# SRO77 Lethal(2) giant larvae protein homolog SRO77, Saccharomyces cerevisiae [P38163]

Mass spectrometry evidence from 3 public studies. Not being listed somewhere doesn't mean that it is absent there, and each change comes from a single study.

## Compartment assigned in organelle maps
* plasma membrane  yeast cells

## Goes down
* whole-cell homogenate of Saccharomyces cerevisiae (strain SSY122) cells grown in SCD medium; 8 mM DTT (2 h) vs untreated: quantified only in untreated (n=3)
* whole-cell homogenate of Saccharomyces cerevisiae (strain SSY122) cells grown in SCD medium; 2 ug/ml tunicamycin (3 h) vs untreated: quantified only in untreated (n=3)

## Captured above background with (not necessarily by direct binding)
* streptavidin pull-downs from Saccharomyces cerevisiae cells; Tpk2-TurboID pull-down vs wild type without TurboID: quantified only in Tpk2-TurboID (n=2)

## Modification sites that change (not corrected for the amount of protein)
* S293 phosphorylation (P38163): Saccharomyces cerevisiae cells grown in synthetic dextrose complete medium; rapamycin for 1 h vs untreated, in npr1 deletion cells: 1.7-fold higher (n=3)